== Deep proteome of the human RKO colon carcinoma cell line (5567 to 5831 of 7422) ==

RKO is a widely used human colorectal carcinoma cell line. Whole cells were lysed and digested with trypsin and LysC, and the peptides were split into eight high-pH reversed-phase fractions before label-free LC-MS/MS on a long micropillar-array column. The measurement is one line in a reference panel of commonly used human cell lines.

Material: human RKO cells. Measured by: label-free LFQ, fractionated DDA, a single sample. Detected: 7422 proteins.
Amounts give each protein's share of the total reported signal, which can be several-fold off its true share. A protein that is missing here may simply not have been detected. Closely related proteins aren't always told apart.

Vesicle-associated membrane protein 8 (VAMP8): 5.5 ppm; Ras-related protein Rab-3B (RAB3B): 5.5 ppm; Serine/threonine-protein phosphatase 2A catalytic subunit beta isoform (PPP2CB): 5.5 ppm; Glutathione S-transferase Mu 4 (GSTM4): 5.5 ppm; Nuclear transcription factor Y subunit alpha (NFYA): 5.5 ppm; Protein archease (ZBTB8OS): 5.5 ppm; Transcription factor IIIB 90 kDa subunit (BRF1): 5.5 ppm; E3 ubiquitin-protein ligase SMURF1 (SMURF1): 5.5 ppm; non-specific protein-tyrosine kinase (Pe7Fe14): 5.5 ppm; DNA repair protein XRCC3 (XRCC3): 5.5 ppm; Vesicle-associated membrane protein 2 (VAMP2): 5.5 ppm; Integrator complex subunit 2 (INTS2): 5.5 ppm.
Paraneoplastic antigen Ma1 (PNMA1): 5.4 ppm; Pecanex-like protein 3 (PCNX3): 5.4 ppm; Endoribonuclease YbeY (YBEY): 5.4 ppm; MIT domain-containing protein 1 (MITD1): 5.4 ppm; G patch domain-containing protein 2 (GPATCH2): 5.4 ppm; Sorting nexin-16 (SNX16): 5.4 ppm; Transcriptional adapter 1 (TADA1): 5.4 ppm; Phosphopantothenoylcysteine decarboxylase (PPCDC): 5.4 ppm; Mitochondrial fission regulator 1-like (MTFR1L): 5.4 ppm; Rabenosyn-5 (RBSN): 5.4 ppm; Protein SPT2 homolog (SPTY2D1): 5.4 ppm; Protein MMS22-like (MMS22L): 5.4 ppm.
Aldo-keto reductase family 7 member A3 (AKR7A3): 5.4 ppm; Transcription factor E2-alpha (TCF3): 5.4 ppm; Lipid droplet assembly factor 1 (LDAF1): 5.4 ppm; Tyrosine-protein phosphatase non-receptor type substrate 1 (SIRPA/SIRPB1): 5.3 ppm; Protein PALS1 (PALS1): 5.3 ppm; Membralin (TMEM259): 5.3 ppm; Type 2 phosphatidylinositol 4,5-bisphosphate 4-phosphatase (PIP4P2): 5.3 ppm; FERM domain-containing protein 8 (FRMD8): 5.3 ppm; Nuclear factor of activated T-cells, cytoplasmic 3 (NFATC3): 5.3 ppm; Transmembrane protein 237 (TMEM237): 5.3 ppm; Transcription regulator protein BACH1 (BACH1): 5.3 ppm; Origin recognition complex subunit 1 (ORC1): 5.3 ppm.
Metastasis-associated protein MTA3 (MTA3): 5.3 ppm; Methylmalonic aciduria type A protein, mitochondrial (MMAA): 5.3 ppm; Lipase maturation factor 2 (LMF2): 5.3 ppm; Oxysterol-binding protein 2 (OSBP2): 5.3 ppm; RELT-like protein 1 (RELL1): 5.3 ppm; Protein wntless homolog (WLS): 5.3 ppm; Probable ATP-dependent RNA helicase DHX40 (DHX40): 5.3 ppm; Homeobox protein PKNOX1 (PKNOX1): 5.3 ppm; Protein phosphatase 1 regulatory subunit 35 (PPP1R35): 5.3 ppm; Ran-binding protein 17 (RANBP17): 5.3 ppm; Phospholipase D2 (PLD2): 5.2 ppm; Centromere protein M (CENPM): 5.2 ppm.
Uncharacterized protein C9orf40 (C9orf40): 5.2 ppm; PAXIP1-associated glutamate-rich protein 1 (PAGR1): 5.2 ppm; GDNF-inducible zinc finger protein 1 (GZF1): 5.2 ppm; Epithelial membrane protein 3 (EMP3): 5.2 ppm; Protein tweety homolog 3 (TTYH3): 5.2 ppm; Protein FAM184A (FAM184A): 5.2 ppm; Mucin-5AC (MUC5AC): 5.2 ppm; SWI/SNF-related matrix-associated actin-dependent regulator of chromatin subfamily D member 3 (SMARCD3): 5.2 ppm; Ecotropic viral integration site 5 protein homolog (EVI5): 5.2 ppm; CLK4-associating serine/arginine rich protein (CLASRP): 5.2 ppm; A-kinase anchor protein 11 (AKAP11): 5.2 ppm; CMP-N-acetylneuraminate-beta-galactosamide-alpha-2,3-sialyltransferase 1 (ST3GAL1): 5.2 ppm.
Obscurin-like protein 1 (OBSL1): 5.2 ppm; DNA-directed RNA polymerase II subunit GRINL1A (GCOM1): 5.2 ppm; Fanconi anemia core complex-associated protein 100 (FAAP100): 5.2 ppm; NADH dehydrogenase [ubiquinone] flavoprotein 3, mitochondrial (NDUFV3): 5.2 ppm; Pleckstrin homology-like domain family A member 1 (PHLDA1): 5.2 ppm; Transmembrane protein 222 (TMEM222): 5.2 ppm; FERM and PDZ domain-containing protein 4 (FRMPD4): 5.2 ppm; TATA-box-binding protein (TBP/TBPL2): 5.2 ppm; Lysosomal thioesterase PPT2 (PPT2): 5.1 ppm; mRNA (2'-O-methyladenosine-N(6)-)-methyltransferase (PCIF1): 5.1 ppm; Uncharacterized protein DKFZp686M0430 (DKFZp686M0430): 5.1 ppm; Ubiquitin-associated domain-containing protein 2 (UBAC2): 5.1 ppm.
Chromodomain-helicase-DNA-binding protein 2 (CHD2): 5.1 ppm; Tumor necrosis factor alpha-induced protein 2 (TNFAIP2): 5.1 ppm; LIM domain-containing protein ajuba (AJUBA): 5.1 ppm; DNA repair protein complementing XP-A cells (XPA): 5.1 ppm; Motile sperm domain-containing protein 1 (MOSPD1): 5.1 ppm; Zinc finger protein 770 (ZNF770): 5.1 ppm; Protein transport protein Sec61 subunit alpha isoform 2 (SEC61A2): 5.1 ppm; Ankyrin repeat domain-containing protein 54 (ANKRD54): 5 ppm; Rho GTPase-activating protein 21 (ARHGAP21): 5 ppm; AF4/FMR2 family member 4 (AFF4): 5 ppm; Long-chain fatty acid transport protein 1 (SLC27A1): 5 ppm; Coronin-2B (CORO2B): 5 ppm.
[F-actin]-monooxygenase MICAL2 (MICAL2): 5 ppm; Ephexin-1 (NGEF): 5 ppm; cDNA FLJ59343, highly similar to Exportin-2 (B4DM67): 5 ppm; Zinc transporter ZIP6 (SLC39A6): 5 ppm; CDP-diacylglycerol--glycerol-3-phosphate 3-phosphatidyltransferase, mitochondrial (PGS1): 5 ppm; Nucleoside diphosphate kinase 6 (NME6): 5 ppm; RING-box protein 2 (RNF7): 5 ppm; E3 ubiquitin-protein ligase MARCHF6 (MARCHF6): 5 ppm; 1-acylglycerol-3-phosphate O-acyltransferase ABHD5 (ABHD5): 5 ppm; TBC1 domain family member 17 (TBC1D17): 5 ppm; Uncharacterized protein C3orf38 (C3orf38): 5 ppm; Striatin-interacting protein 2 (STRIP2): 4.9 ppm.
COMM domain-containing protein 7 (COMMD7): 4.9 ppm; Sodium/hydrogen exchanger 1 (SLC9A1): 4.9 ppm; Mediator of RNA polymerase II transcription subunit 19 (MED19): 4.9 ppm; FSD1-like protein (FSD1L): 4.9 ppm; TAF5-like RNA polymerase II p300/CBP-associated factor-associated factor 65 kDa subunit 5L (TAF5L): 4.9 ppm; Tyrosine-protein phosphatase non-receptor type 12 (PTPN12): 4.9 ppm; Supervillin (SVIL): 4.9 ppm; Haloacid dehalogenase-like hydrolase domain-containing protein 2 (HDHD2): 4.9 ppm; Zinc finger and BTB domain-containing protein 7B (ZBTB7B): 4.9 ppm; Kinesin light chain 3 (KLC3): 4.9 ppm; Acyl-coenzyme A thioesterase THEM4 (THEM4): 4.9 ppm; Angiomotin-like protein 2 (AMOTL2): 4.9 ppm.
Stearoyl-CoA desaturase 5 (SCD5): 4.9 ppm; G protein-coupled receptor kinase 6 (GRK6): 4.9 ppm; Arginine/serine-rich coiled-coil protein 2 (RSRC2): 4.9 ppm; SAC3 domain-containing protein 1 (SAC3D1): 4.9 ppm; Cytoplasmic dynein 1 intermediate chain 1 (DYNC1I1): 4.9 ppm; H/ACA ribonucleoprotein complex non-core subunit NAF1 (NAF1): 4.9 ppm; Folliculin (FLCN): 4.9 ppm; Ras association domain-containing protein 10 (RASSF10): 4.9 ppm; ORC ubiquitin ligase 1 (OBI1): 4.9 ppm; Zinc finger protein 316 (ZNF316): 4.9 ppm; Serine/threonine-protein phosphatase 2A 55 kDa regulatory subunit B delta isoform (PPP2R2D): 4.9 ppm; Retinol dehydrogenase 10 (RDH10): 4.9 ppm.
Espin (ESPN): 4.9 ppm; Low density lipoprotein receptor adapter protein 1 (LDLRAP1): 4.8 ppm; Peroxisomal membrane protein PEX13 (PEX13): 4.8 ppm; Beta-1,4-galactosyltransferase 3 (B4GALT3): 4.8 ppm; Trafficking protein particle complex subunit 9 (TRAPPC9): 4.8 ppm; Autophagy-related protein 2 homolog B (ATG2B): 4.8 ppm; UPF0538 protein C2orf76 (C2orf76): 4.8 ppm; Zinc finger protein 444 (ZNF444): 4.8 ppm; Cyclin-D-binding Myb-like transcription factor 1 (DMTF1): 4.8 ppm; G-protein-signaling modulator 1 (GPSM1): 4.8 ppm; Zinc finger and BTB domain-containing protein 1 (ZBTB1): 4.8 ppm; Phosphatidate phosphatase LPIN3 (LPIN3): 4.8 ppm.
Numb-like protein (NUMBL): 4.8 ppm; Oxysterol-binding protein-related protein 1 (OSBPL1A): 4.8 ppm; E3 ubiquitin-protein ligase TRAF7 (TRAF7): 4.8 ppm; Ubiquitin carboxyl-terminal hydrolase 42 (USP42): 4.8 ppm; Cytoplasmic phosphatidylinositol transfer protein 1 (PITPNC1): 4.8 ppm; Zinc finger protein 281 (ZNF281): 4.8 ppm; DGAT1/2-independent enzyme synthesizing storage lipids (TMEM68): 4.8 ppm; Pre-B-cell leukemia transcription factor 2 (PBX2): 4.8 ppm; Histone acetyltransferase KAT5 (KAT5): 4.7 ppm; WD repeat, SAM and U-box domain-containing protein 1 (WDSUB1): 4.7 ppm; Protein SCAI (SCAI): 4.7 ppm; General transcription factor 3C polypeptide 6 (GTF3C6): 4.7 ppm.
Histone-lysine N-methyltransferase SETDB1 (SETDB1): 4.7 ppm; Tumor necrosis factor receptor superfamily member 6 (FAS): 4.7 ppm; Extracellular sulfatase Sulf-2 (SULF2): 4.7 ppm; Zinc finger protein 324A (ZNF324): 4.7 ppm; Phosphatidylglycerophosphatase and protein-tyrosine phosphatase 1 (PTPMT1): 4.7 ppm; GTP cyclohydrolase 1 feedback regulatory protein (GCHFR): 4.7 ppm; D-glutamate cyclase, mitochondrial (DGLUCY): 4.7 ppm; Optic atrophy 3 protein (OPA3): 4.7 ppm; Nuclear transcription factor Y subunit beta (NFYB): 4.7 ppm; Regulator of telomere elongation helicase 1 (RTEL1): 4.7 ppm; Sin3 histone deacetylase corepressor complex component SDS3 (SUDS3): 4.7 ppm; N-alpha-acetyltransferase 40 (NAA40): 4.7 ppm.
Metalloendopeptidase OMA1, mitochondrial (OMA1): 4.7 ppm; BTB/POZ domain-containing protein KCTD9 (KCTD9): 4.7 ppm; cDNA FLJ56828, highly similar to Adapter-relatedprotein complex 1 beta-1 subunit (B4DS79): 4.7 ppm; Ubiquitin carboxyl-terminal hydrolase 38 (USP38): 4.7 ppm; Kunitz-type protease inhibitor 1 (SPINT1): 4.7 ppm; Inositol 1,4,5-trisphosphate receptor (ITPR1): 4.7 ppm; Non-receptor tyrosine-protein kinase TNK1 (TNK1): 4.7 ppm; Coiled-coil domain-containing protein 9 (CCDC9): 4.6 ppm; B-cell CLL/lymphoma 7 protein family member C (BCL7C): 4.6 ppm; TLE family member 5 (TLE5): 4.6 ppm; Probable proline--tRNA ligase, mitochondrial (PARS2): 4.6 ppm; Vesicle transport protein SFT2B (SFT2D2): 4.6 ppm.
Cell cycle checkpoint protein RAD17 (RAD17): 4.6 ppm; Mediator of RNA polymerase II transcription subunit 9 (MED9): 4.6 ppm; Testis-expressed protein 2 (TEX2): 4.6 ppm; cDNA, FLJ94229, highly similar to Homo sapiens heterogeneous nuclear ribonucleoprotein L (HNRPL),mRNA (B2R959): 4.6 ppm; D-glucuronyl C5-epimerase (GLCE): 4.6 ppm; Homer protein homolog 1 (HOMER1): 4.6 ppm; Coiled-coil domain-containing protein 127 (CCDC127): 4.6 ppm; Protein LIAT1 (LIAT1): 4.6 ppm; FHF complex subunit HOOK-interacting protein 1B (FHIP1B): 4.6 ppm; Protein Smaug homolog 1 (SAMD4A): 4.6 ppm; DDB1- and CUL4-associated factor 15 (DCAF15): 4.6 ppm; Serine/threonine-protein kinase ULK3 (ULK3): 4.6 ppm.
Protein PRR14L (PRR14L): 4.6 ppm; SH3 domain-containing kinase-binding protein 1 (SH3KBP1): 4.6 ppm; Zinc finger and BTB domain-containing protein 40 (ZBTB40): 4.6 ppm; Uncharacterized protein KIAA0930 (KIAA0930): 4.6 ppm; E3 ubiquitin-protein ligase makorin-1 (MKRN1): 4.6 ppm; USP6 N-terminal-like protein (USP6NL): 4.6 ppm; Ras-related protein Rab-38 (RAB38): 4.5 ppm; Selenoprotein H (SELENOH): 4.5 ppm; Arf-GAP domain and FG repeat-containing protein 2 (AGFG2): 4.5 ppm; RNA-binding protein with multiple splicing (RBPMS): 4.5 ppm; YEATS domain-containing protein 2 (YEATS2): 4.5 ppm; Pleckstrin homology domain-containing family F member 1 (PLEKHF1): 4.5 ppm.
Cyclic AMP-dependent transcription factor ATF-6 alpha (ATF6): 4.5 ppm; Polyisoprenoid diphosphate/phosphate phosphohydrolase PLPP6 (PLPP6): 4.5 ppm; Selenoprotein S (SELENOS): 4.5 ppm; Cytochrome c oxidase assembly protein COX19 (COX19): 4.5 ppm; Centromere protein S (CENPS): 4.5 ppm; tRNA:m(4)X modification enzyme TRM13 homolog (TRMT13): 4.5 ppm; V-type proton ATPase 116 kDa subunit a 2 (ATP6V0A2): 4.5 ppm; SH3 domain-binding glutamic acid-rich-like protein 2 (SH3BGRL2): 4.5 ppm; Centromere protein U (CENPU): 4.5 ppm; Mpv17-like protein 2 (MPV17L2): 4.5 ppm; YY1-associated factor 2 (YAF2): 4.5 ppm; UPF0415 protein C7orf25 (C7orf25): 4.5 ppm.
Phosphoglucomutase-like protein 5 (PGM5): 4.5 ppm; Sphingosine-1-phosphate phosphatase 1 (SGPP1): 4.5 ppm; Zinc finger protein 581 (ZNF581): 4.5 ppm; Anaphase-promoting complex subunit 10 (ANAPC10): 4.5 ppm; Transcriptional enhancer factor TEF-3 (TEAD4): 4.5 ppm; Kelch-like protein 13 (KLHL13): 4.5 ppm; E3 ubiquitin-protein ligase RNF139 (RNF139): 4.5 ppm; Immunoglobulin superfamily member 8 (IGSF8): 4.4 ppm; Transcription termination factor 4, mitochondrial (MTERF4): 4.4 ppm; Runt-related transcription factor 1 (RUNX1): 4.4 ppm; Zinc finger protein 277 (ZNF277): 4.4 ppm; Semaphorin-3A (SEMA3A): 4.4 ppm.
Ubiquitin carboxyl-terminal hydrolase BAP1 (BAP1): 4.4 ppm; PHD finger protein 20-like protein 1 (PHF20L1): 4.4 ppm; DNA-directed RNA polymerase III subunit RPC8 (POLR3H): 4.4 ppm; Tyrosine-protein phosphatase non-receptor type 9 (PTPN9): 4.4 ppm; Overexpressed in colon carcinoma 1 protein (OCC1): 4.4 ppm; Regulator of nonsense transcripts 3A (UPF3A): 4.4 ppm; Attractin (ATRN): 4.4 ppm; Reduced folate transporter (SLC19A1): 4.4 ppm; Vezatin (VEZT): 4.4 ppm; Cationic amino acid transporter 2 (SLC7A2): 4.4 ppm; Platelet-activating factor acetylhydrolase 2, cytoplasmic (PAFAH2): 4.4 ppm; Ubiquitin thioesterase OTU1 (YOD1): 4.4 ppm.
RAD51-associated protein 1 (RAD51AP1): 4.4 ppm; Serine/threonine-protein kinase 25 (STK25): 4.4 ppm; NCOA7: 4.4 ppm; Beta-1,4-galactosyltransferase 7 (B4GALT7): 4.4 ppm; Mitochondrial nucleoid-associated protein 1 (MTNAP1): 4.4 ppm; NADH-ubiquinone oxidoreductase chain 2 (MT-ND2): 4.4 ppm; Oxidoreductase-like domain-containing protein 1 (OXLD1): 4.4 ppm; ORM1-like protein 3 (ORMDL3): 4.4 ppm; Integrin beta (ITGB2): 4.4 ppm; Choline dehydrogenase, mitochondrial (CHDH): 4.4 ppm; BLOC-2 complex member HPS5 (HPS5): 4.4 ppm; BTB/POZ domain-containing protein 1 (BTBD1): 4.4 ppm.
Calcium and integrin-binding protein 1 (CIB1): 4.4 ppm; Centrosomal protein of 170 kDa protein B (CEP170B): 4.3 ppm; AP-4 complex subunit beta-1 (AP4B1): 4.3 ppm; Transmembrane protein 120A (TMEM120A): 4.3 ppm; Ankyrin repeat domain-containing protein 40 (ANKRD40): 4.3 ppm; Rap guanine nucleotide exchange factor 1 (RAPGEF1): 4.3 ppm; Ras-related protein Rab-3A (RAB3A): 4.3 ppm; PHD finger protein 19 (PHF19): 4.3 ppm; Coiled-coil domain-containing protein 174 (CCDC174): 4.3 ppm; Ribonuclease P/MRP protein subunit POP5 (POP5): 4.3 ppm; Carboxy-terminal domain RNA polymerase II polypeptide A small phosphatase 1 (CTDSP1): 4.3 ppm; Protein kinase (pk): 4.3 ppm.
Nucleoside diphosphate kinase 3 (NME3): 4.3 ppm; Intraflagellar transport protein 81 homolog (IFT81): 4.3 ppm; Peripheral plasma membrane protein CASK (CASK): 4.3 ppm; Low-density lipoprotein receptor-related protein 8 (LRP8): 4.3 ppm; GPI ethanolamine phosphate transferase 3, catalytic subunit (PIGO): 4.3 ppm; M-phase inducer phosphatase 3 (CDC25C): 4.3 ppm; Mitochondrial cardiolipin hydrolase (PLD6): 4.3 ppm; Zinc finger protein 845 (ZNF845): 4.3 ppm; LIM domain-binding protein 1 (LDB1): 4.3 ppm; Wee1-like protein kinase (WEE1): 4.3 ppm; Protein N-terminal asparagine amidohydrolase (NTAN1): 4.3 ppm; Breast cancer metastasis-suppressor 1 (BRMS1): 4.3 ppm.
Lysosomal phospholipase A and acyltransferase (PLA2G15): 4.3 ppm.